# Homo sapiens SPAG8 – Sperm-associated antigen 8

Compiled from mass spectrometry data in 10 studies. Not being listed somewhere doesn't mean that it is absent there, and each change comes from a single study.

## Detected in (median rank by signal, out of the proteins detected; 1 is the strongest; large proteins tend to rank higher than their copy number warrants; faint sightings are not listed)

sperm: no. 1000 of 3300 (8 studies, middle half 860 to 1300)

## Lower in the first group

alpha variant SARS-CoV-2 (7 days) vs not infected [human Calu-3 lung adenocarcinoma cells]: 1.4-fold (n=3)
STIL vs FOXJ1-negative epithelium [laser-microdissected epithelial cells from human fallopian tube lesions and high-grade serous carcinoma]: 5-fold (n=8)

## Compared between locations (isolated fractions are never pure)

FOXJ1-positive vs FOXJ1-negative epithelium [laser-microdissected epithelial cells from human fallopian tube lesions and high-grade serous carcinoma]: 2.3-fold higher (n=25)